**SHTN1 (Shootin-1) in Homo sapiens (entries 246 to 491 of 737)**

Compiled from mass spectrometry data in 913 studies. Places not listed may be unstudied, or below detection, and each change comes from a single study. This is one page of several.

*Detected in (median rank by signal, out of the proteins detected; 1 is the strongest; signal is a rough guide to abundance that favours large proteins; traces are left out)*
A549-ACE2 cells (Homo sapiens with Severe acute respiratory syndrome coronavirus 2) | #1900 of 5700 (3 studies, 400 to 1900)
A549-ACE2 cells (Homo sapiens with Severe acute respiratory syndrome-related coronavirus) | #1900 of 5700 (1 study)
esophagus | #1900 of 5800 (3 studies, 1500 to 3400)
left atrial appendage | #1200 of 2200 (1 study)
gastric cancer cell lines | #2200 of 7500 (1 study)
HEK293 cells | #2000 of 6500 (40 studies, middle half 1400 to 3000)
neural stem cells | #2300 of 8400 (2 studies, 1300 to 3300)
bronchial epithelial cells (Homo sapiens with Severe acute respiratory syndrome coronavirus 2) | #1900 of 5400 (1 study)
transplanted colon organoids | #1700 of 4700 (1 study)
pancreatic tumor epithelium | #1400 of 3200 (1 study)
pancreatic stroma | #1900 of 5300 (1 study)
primary hepatocytes | #1900 of 5400 (2 studies, 1600 to 2200)
bronchial epithelial cells | #1900 of 5500 (1 study)
LS174T cells | #1800 of 4700 (2 studies, 1100 to 2400)
liver | #1800 of 4800 (17 studies, middle half 1400 to 2300)
urothelial cells (Homo sapiens with BK polyomavirus) | #2200 of 7500 (1 study)
SK-MEL-2 cells | #2100 of 6600 (1 study)
colon | #1700 of 4400 (5 studies, 700 to 2400)
colorectal tumor | #2000 of 6100 (3 studies, 130 to 2900)
exocrine pancreas parenchyma | #1300 of 2500 (1 study)
kidney | #1600 of 3900 (5 studies, 550 to 2800)
NIH:OVCAR-3 cells | #1800 of 4900 (1 study)
pancreatic cancer cells | #2100 of 6300 (3 studies, 700 to 4200)
skin | #1700 of 4200 (6 studies, 1200 to 2900)
H1299 cells | #2300 of 7500 (2 studies, 2200 to 2400)
stem cell-derived cerebral organoids | #2000 of 5600 (1 study)
THP-1 macrophages | #1900 of 4800 (6 studies, 230 to 2500)
H292 cells | #1100 of 1700 (1 study)
cerebellum | #1600 of 3800 (3 studies, 1100 to 2100)
pancreas | #1600 of 3600 (6 studies, 850 to 2000)
OVSAHO cells | #1900 of 5000 (1 study)
N/TERT keratinocytes | #1800 of 4700 (1 study)
honeycomb cyst airway | #1600 of 3500 (1 study)
podocytes | #1500 of 2900 (1 study)
dermal microvascular endothelial cells | #2200 of 6700 (2 studies, 1300 to 3200)
OCI-AML2 cells | #2100 of 6100 (1 study)
HAP1 cells | #2300 of 7100 (10 studies, middle half 1500 to 2800)
NCI-H23 cells | #2000 of 5400 (2 studies, 1300 to 2700)
HGEK-16 gingival keratinocytes (Homo sapiens with Aggregatibacter aphrophilus) | #1600 of 3300 (1 study)
K562 cells | #2100 of 6200 (19 studies, middle half 1500 to 2700)
head and neck squamous cell carcinoma tumor | #2600 of 9200 (1 study)
Caki-1 cells | #1600 of 3400 (1 study)
kidney cortex | #1900 of 4600 (2 studies, 1600 to 2100)
prostate | #1900 of 4700 (2 studies, 1500 to 2200)
prostate cancer cells | #2500 of 8400 (2 studies, 1800 to 3200)
DU145 cells | #2200 of 6200 (2 studies, 1700 to 2600)
THP-1 cells (Homo sapiens with Semliki Forest virus) | #1900 of 4900 (1 study)
hepatocytes | #1800 of 4300 (6 studies, 1600 to 2100)
bronchial epithelial cells (Homo sapiens with Severe acute respiratory syndrome-related coronavirus) | #2000 of 5400 (1 study)
Expi293F cells | #1600 of 3400 (1 study)
colorectal adenoma | #2000 of 5200 (2 studies, 1700 to 2300)
293T cells (Homo sapiens with Severe acute respiratory syndrome coronavirus 2) | #2400 of 7600 (1 study)
HGEK-16 gingival keratinocytes | #1500 of 3100 (1 study)
HCC1937 cells | #1800 of 4100 (1 study)
olfactory bulb | #1500 of 3000 (2 studies, 1500 to 1600)
HGEK-16 gingival keratinocytes (Homo sapiens with Aggregatibacter actinomycetemcomitans) | #1600 of 3300 (1 study)
Capan-2 cells | #1400 of 2400 (3 studies, 1000 to 1800)
temporal lobe | #1700 of 3800 (1 study)
tumor interstitial fluid | #1300 of 2200 (1 study)
HPAF-II cells | #1700 of 3800 (2 studies, 1600 to 1900)
UMRC-2 cells | #1400 of 2400 (1 study)
cortical neurons | #1300 of 2200 (1 study)
OCI-AML5 cells | #2200 of 5900 (1 study)
SiHa cells (Homo sapiens with Human papillomavirus type 16) | #1800 of 3900 (1 study)
NCI-H1975 cells | #2500 of 7900 (1 study)
breast | #2300 of 6600 (2 studies, 1500 to 3200)
IGROV1 cells | #2100 of 5200 (1 study)
SNU-387 cells | #2300 of 6300 (2 studies, 1600 to 2900)
451Lu cells | #1800 of 4000 (1 study)
kidney tubules | #2000 of 5000 (1 study)
293T cells | #2500 of 7600 (1 study)
UPMM3 cells | #1600 of 3200 (1 study)
MDA-MB-231 cells | #2200 of 5700 (19 studies, middle half 1800 to 2800)
alveolar type 2 epithelial cells | #1500 of 2600 (1 study)
lentoid bodies | #2700 of 8700 (1 study)
Calu-3 cells | #2500 of 7400 (2 studies)
Mono-Mac-6 cells | #2300 of 6000 (1 study)
HBEC3-KT cells | #2000 of 4600 (1 study)
SU.86.86 cells | #2600 of 7900 (1 study)
AsPC-1 cells | #2400 of 6700 (1 study)
T24 cells | #2600 of 7700 (2 studies, 1800 to 3400)
liver metastasis | #2500 of 7000 (1 study)
SW480 cells | #2600 of 7400 (6 studies, 400 to 4200)
Huh-7 Lunet cells | #1600 of 2700 (1 study)
DAOY cells | #2500 of 7000 (1 study)
VCaP cells | #2400 of 6300 (2 studies, 1500 to 3200)
iPS cells | #2600 of 7100 (2 studies, 2100 to 3000)
1321N1 cells | #3200 of 11000 (1 study)
Calu-3 cells (Homo sapiens with Severe acute respiratory syndrome coronavirus 2) | #2600 of 7400 (3 studies, 2200 to 3200)
786-O cells | #1400 of 2200 (1 study)
neuroepithelial stem cells | #1700 of 3200 (1 study)
KM12SM cells | #2500 of 6700 (1 study)
HepaRG cells | #1500 of 2400 (1 study)
KGN cells | #2000 of 4100 (1 study)
endometrium | #1900 of 4000 (1 study)
epidermis | #1600 of 2600 (1 study)
iPSC-derived astrocytes | #2600 of 6800 (3 studies, 2200 to 3100)
HepAD38 cells | #2100 of 4400 (1 study)
lung tumor | #2300 of 5700 (4 studies, 1800 to 4100)
HEK293A cells | #2100 of 4400 (1 study)
OE33 cells | #2300 of 5500 (1 study)
RPE1 cells | #2000 of 4200 (2 studies, 1800 to 2300)
THP-1 cells | #2500 of 6000 (11 studies, middle half 1700 to 3100)
PeTa cells | #1900 of 3700 (1 study)
middle temporal gyrus | #1800 of 3200 (1 study)
OV231 cells | #2700 of 7200 (1 study)
MM.1S cells | #2500 of 6100 (6 studies, 1000 to 4200)
tumor-associated macrophages | #2200 of 4700 (2 studies, 1700 to 2700)
limbal epithelial stem cells | #2100 of 4100 (1 study)
neural progenitor cells | #2600 of 6500 (4 studies, 1000 to 4200)
hTERT RPE-1 cells | #2900 of 7800 (2 studies, 2200 to 3500)
HEK293T cells | #2500 of 5600 (38 studies, middle half 2000 to 3000)
U-87 MG cells | #2900 of 7900 (2 studies, 1800 to 4100)
granulosa cells | #2200 of 4600 (3 studies, 1700 to 2300)
iPSC-derived cortical neurons | #2400 of 5500 (2 studies, 530 to 4300)
thyroid gland | #2100 of 4100 (2 studies, 1900 to 2300)
sensorimotor cortex | #1900 of 3200 (1 study)
MM6 cells | #2600 of 5900 (1 study)
H460 cells | #2300 of 4800 (2 studies, 1900 to 2700)
medulloblastoma | #2900 of 7700 (2 studies, 1800 to 4000)
Ewing sarcoma cells | #2900 of 7300 (1 study)
KM12 cells | #2500 of 5500 (2 studies, 1600 to 3300)
KM12C cells | #2800 of 6800 (1 study)
HPDE cells | #1700 of 2500 (1 study)
tonsil | #2400 of 5000 (1 study)
NCI-H929 cells | #3100 of 8500 (1 study)
high-grade glioma | #2300 of 4600 (1 study)
iPSC-derived cardiac cells | #2800 of 6800 (1 study)
UPMM2 cells | #1900 of 3000 (1 study)
PC-3 and PC-3M cells | #1700 of 2600 (1 study)
EGI-1 cells | #2600 of 5800 (1 study)
NCI-H838 cells | #1900 of 3100 (1 study)
H1792 cells | #1800 of 2900 (1 study)
thoracic aorta | #2800 of 6800 (1 study)
PC-3 cells | #2700 of 6400 (9 studies, middle half 2000 to 3000)
KURAMOCHI cells | #2500 of 5100 (1 study)
blastocyst | #2600 of 5800 (1 study)
RPMI-8226 cells | #2700 of 6200 (2 studies, 1800 to 3600)
low-grade serous ovarian carcinoma cell lines | #2600 of 5500 (1 study)
WM239A cells | #3000 of 7200 (1 study)
embryonic stem cells | #3200 of 8100 (4 studies, 1400 to 4300)
SK-MEL-147 cells | #3100 of 8000 (1 study)
melanoma | #3000 of 7300 (3 studies, 2400 to 4400)
nasal epithelium ALI culture | #2300 of 4300 (1 study)
A1847 cells | #2300 of 4400 (1 study)
parietal cortex | #2100 of 3700 (1 study)
A431 cells | #3200 of 8000 (2 studies, 2100 to 4200)
HUVEC-CS cells | #2700 of 5900 (1 study)
RKO cells | #2800 of 6500 (6 studies, 560 to 3800)
nasal epithelium ALI culture (Homo sapiens with Severe acute respiratory syndrome coronavirus 2) | #2300 of 4300 (1 study)
PSN1 cells | #3400 of 8900 (1 study)
U2OS cells | #3100 of 7500 (8 studies, middle half 2400 to 3400)
enteroids | #2900 of 6300 (1 study)
SCaBER cells | #2700 of 5400 (1 study)
motor cortex | #2000 of 3000 (1 study)
BLM cells | #3200 of 7700 (1 study)
THP-1 cells (Homo sapiens with Mycobacterium marinum) | #2000 of 3100 (1 study)
endothelial colony forming cells | #3400 of 8300 (1 study)
HUVEC | #3400 of 8500 (3 studies, 2800 to 5000)
bone marrow plasma cells | #2500 of 4400 (2 studies, 1900 to 3100)
OE19 cells | #2100 of 3200 (1 study)
QBI-293 cells | #3100 of 7000 (1 study)
BxPC-3 cells | #2200 of 3400 (2 studies)
trophectoderm-like cells | #3500 of 8600 (1 study)
low-grade serous ovarian cancer cells | #2200 of 3400 (1 study)
OKF6/TERT1 cells | #2400 of 4100 (1 study)
ML-2 cells | #2900 of 5800 (1 study)
UM-UC-3 cells | #2800 of 5200 (1 study)
patient-derived tumoroids | #3200 of 6600 (1 study)
JHOC-5 cells | #3200 of 6900 (2 studies, 2900 to 3500)
Jurkat cells | #3400 of 7500 (9 studies, middle half 3000 to 4300)
craniopharyngioma | #2400 of 3600 (1 study)
A431/CCKBR cells | #2300 of 3500 (1 study)
imBMEP-A cells | #2300 of 3500 (1 study)
jejunal enterocytes | #3100 of 6200 (1 study)
aortic endothelial cells | #3100 of 6100 (2 studies, 2000 to 4200)
dermal lymphatic endothelial cells | #2700 of 4600 (1 study)
jejunal mucosa | #3200 of 6400 (1 study)
carotid atherosclerotic plaque | #2600 of 4400 (1 study)
1BR3-hTERT cells | #3400 of 7400 (1 study)
naive pluripotent stem cells | #2600 of 4300 (1 study)
pluripotent stem cell-derived neurons | #2600 of 4100 (1 study)
blood outgrowth endothelial cells | #3700 of 8300 (1 study)
SH-SY5Y cells | #3500 of 7500 (11 studies, middle half 2400 to 4000)
keratinocytes | #2700 of 4200 (4 studies, 1900 to 3400)
stratum corneum | #2400 of 3500 (1 study)
foreskin fibroblasts | #3500 of 7200 (1 study)
aortic valve | #2600 of 3800 (1 study)
NLF cells | #2500 of 3600 (1 study)
liver endothelial cells | #3800 of 8400 (1 study)
differentiated neural progenitor cells | #3200 of 5900 (1 study)
fibroblasts | #3600 of 7300 (1 study)
fibroblasts (Homo sapiens with Murine respirovirus) | #3600 of 7300 (1 study)
iPSC-derived cardioids | #2800 of 4600 (1 study)
nasal mucosa | #2600 of 4000 (1 study)
intestinal epithelial cell monolayers | #3100 of 5500 (1 study)
SW1990 cells | #3500 of 7000 (1 study)
induced hepatocytes | #3200 of 5900 (1 study)
adrenal gland | #3500 of 6900 (2 studies, 2800 to 4200)
NBL-S cells | #2600 of 3900 (1 study)
SK-MEL-239 cells | #2900 of 4700 (1 study)
HT-1080 cells | #4000 of 8500 (2 studies, 3900 to 4000)
iPSC-derived cardiomyocytes | #3500 of 6500 (3 studies, 2200 to 5300)
kidney endothelial cells | #4000 of 8500 (1 study)
NALM-6 cells | #3900 of 8100 (1 study)
brain microvascular endothelial cells | #3500 of 6500 (2 studies, 3400 to 3600)
cardiac endothelial cells | #4000 of 8400 (1 study)
pluripotent stem cells | #3200 of 5600 (1 study)
lung endothelial cells | #4000 of 8500 (1 study)
oral squamous cell carcinoma | #2900 of 4600 (1 study)
EA.hy926 cells | #3900 of 7900 (2 studies, 3600 to 4200)
skin organoid epidermis | #3700 of 7100 (1 study)
pericytes (Homo sapiens with Severe acute respiratory syndrome coronavirus 2) | #3500 of 6500 (1 study)
SUM159PT cells | #3400 of 6000 (4 studies, 1600 to 4500)
OVCAR-8 cells | #3500 of 6300 (2 studies, 3400 to 3600)
SIG-M5 cells | #3400 of 5800 (1 study)
MV4-11 cells | #3700 of 7000 (4 studies, 3500 to 5000)
HPNE cells | #3100 of 4900 (1 study)
medulloblastoma tumor | #4100 of 8300 (1 study)
D283 Med cells | #4400 of 9600 (1 study)
bladder cancer cell lines | #3200 of 4900 (1 study)
iPSC-derived midbrain progenitor cells | #3700 of 6700 (1 study)
brain endothelial cells | #4200 of 8500 (1 study)
SEM cells | #4100 of 8100 (1 study)
mobilized peripheral blood CD34+ cells | #4200 of 8300 (1 study)
H4 cells | #3300 of 5100 (1 study)
A375 cells | #3700 of 6200 (7 studies, 2200 to 5100)
pericytes (Homo sapiens with Human immunodeficiency virus 1 with Severe acute respiratory syndrome coronavirus 2) | #3800 of 6500 (1 study)
heart left ventricle | #3800 of 6800 (2 studies, 3400 to 4300)
RC-K8 cells | #4100 of 7800 (1 study)
HEK293T cells (Homo sapiens with Severe acute respiratory syndrome coronavirus 2) | #3400 of 5200 (1 study)
induced pluripotent stem cells | #4200 of 7800 (12 studies, middle half 2900 to 4600)
ERα-CALUX cells | #3200 of 4700 (1 study)
LX-2 cells | #4000 of 7300 (2 studies, 3500 to 4600)
MOLM-13 cells | #4200 of 7600 (2 studies, 3500 to 4900)
MIA PaCa-2 cells | #4000 of 6800 (5 studies, 2700 to 5200)
jejunal enteroids | #4000 of 6700 (1 study)
HFFF-TERT fibroblasts | #4000 of 6900 (2 studies, 3800 to 4200)
HFFF-TERT fibroblasts (Homo sapiens with Vaccinia virus) | #4200 of 6900 (2 studies, 4000 to 4300)
pericytes | #4100 of 6500 (1 study)
intestinal organoid monolayers (Homo sapiens with microbial community) | #4000 of 6300 (1 study)
giant cell tumor of bone cells | #4300 of 7000 (1 study)
HFFF2 cells | #4200 of 6700 (1 study)
mesangial cells | #4300 of 6800 (1 study)
MOLT-4 cells | #4100 of 6100 (1 study)
proximal tubular epithelial cells | #4200 of 6400 (1 study)